Melatonin-related receptor (GPR50), Homo sapiens

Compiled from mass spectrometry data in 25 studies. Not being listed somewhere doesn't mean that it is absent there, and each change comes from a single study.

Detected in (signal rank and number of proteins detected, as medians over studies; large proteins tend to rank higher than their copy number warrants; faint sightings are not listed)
- SK-N-BE(2) cells | no. 1300 of 5600 (1 study)
- SK-N-BE(2) cells (Homo sapiens with Human alphaherpesvirus 3) | no. 1900 of 5600 (1 study)
- HEK293T cells | no. 3400 of 6000 (4 studies, 2700 to 3600)
- induced pluripotent stem cells | no. 4300 of 7800 (1 study)
- induced neurons | no. 4400 of 7600 (3 studies, 2900 to 6600)
- embryoid bodies | no. 5100 of 9000 (1 study)
- HEK293 cells | no. 5000 of 8200 (5 studies, 2900 to 6000)
- embryonic stem cells | no. 5300 of 9000 (1 study)
- cerebral organoids | no. 5400 of 7800 (1 study)
- iPSC-derived cardiomyocytes | no. 6900 of 11000 (1 study)

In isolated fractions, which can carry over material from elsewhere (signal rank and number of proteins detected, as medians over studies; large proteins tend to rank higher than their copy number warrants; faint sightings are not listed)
- HEK293 cells, exported nanoparticle-condensate complexes | no. 600 of 2500 (1 study)

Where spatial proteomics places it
- plasma membrane | HEK293 cells

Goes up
- embryoid bodies differentiated from human HS980 embryonic stem cells vs human HS980 embryonic stem cells; embryoid body differentiation vs undifferentiated stem cells: 2.3x (n=3)
- human HEK293T cells; chronic heat stress 39 °C for 1 day vs 37 °C, wild type: 2.2x (n=3)
- human HEK293T cells; chronic heat stress 39 °C for 1 day vs 37 °C, Hsp90α knockout: 2.5x (n=3)
- H9 human embryonic stem cells differentiating into induced neurons by NGN2 induction; day 1 vs day 0 of neuronal differentiation: 2.4x (n=2)
- H9 human embryonic stem cells differentiating into induced neurons by NGN2 induction; day 2 vs day 0 of neuronal differentiation: 2.9x (n=2)
- H9 human embryonic stem cells differentiating into induced neurons by NGN2 induction; day 4 vs day 0 of neuronal differentiation: 5.2x (n=2)
- H9 human embryonic stem cells differentiating into induced neurons by NGN2 induction; day 6 vs day 0 of neuronal differentiation: 5.2x (n=2); this study has 3 more such comparisons
- human iPSC-derived cells carrying doxycycline-inducible NGN2, cultured feeder-free; day 14 of neuronal induction vs undifferentiated iPSCs: 2.7x (n=3)
- human KOLF2.1J iPSCs differentiated into neurons in culture; day 3 of neuronal differentiation vs undifferentiated iPSCs: 4.1x (n=5)
- human KOLF2.1J iPSCs differentiated into neurons in culture; day 14 of neuronal differentiation vs undifferentiated iPSCs: 2.2x (n=5)
- human KOLF2.1J iPSCs differentiated into neurons in culture; day 21 of neuronal differentiation vs undifferentiated iPSCs: 7.1x (n=5)
- human KOLF2.1J iPSCs differentiated into neurons in culture; day 28 of neuronal differentiation vs undifferentiated iPSCs: 12x (n=5)

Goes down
- human HEK293 cells; COX6B1 knockout vs wild type: quantified only in Wild type (n=3)
- human HEK293 wild-type cells; hypoxia (1% O2, 1 week) vs normoxia (21% O2): 1.6x (n=3)
- human HEK293T cells; MLN4924 (2 µM, 24 h) vs DMSO: 2.1x (n=3)
- human HEK293T cells; chronic heat stress 39 °C for 4 days vs 37 °C, Hsp90β knockout: 2.5x (n=3)
- human HEK293T cells; miR-34a vs negative control siRNA: 1.6x (n=5)
- human HEK293T cells; abasic-modified miR-34a vs negative control siRNA: 1.6x (n=5)
- human HEK293T cells; MLN4924 vs DMSO in complete medium: 2.3x (n=4)
- human HEK293T cells; MLN4924 vs DMSO in cysteine-free medium: 2.1x (n=4)
- human H9 embryonic stem cell-derived induced neurons at day 20 of differentiation; ATG12 knockout vs wild type: 1.6x (n=4)
- human SK-N-BE2 neuroblastoma cells; VZV infection (48 h) vs uninfected: 1.6x (n=12)
- human SK-N-BE2 neuroblastoma cells; VZV infection (22 h) vs uninfected: 1.9x (n=4)
- human SK-N-BE2 neuroblastoma cells; VZV infection (30 h) vs uninfected: 1.8x (n=4)

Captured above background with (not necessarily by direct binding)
- cell surface of human 293T cells; biotinylated glycoproteins vs non-biotinylated background, TECPR2 mutant cells: 130x (n=4)
- streptavidin pull-downs from human HEK293T cells; miniTurbo-CSNK1G1 (30 min biotin) vs miniTurbo-V5 alone (60 min biotin): quantified only in CK1γ1 bait (n=3)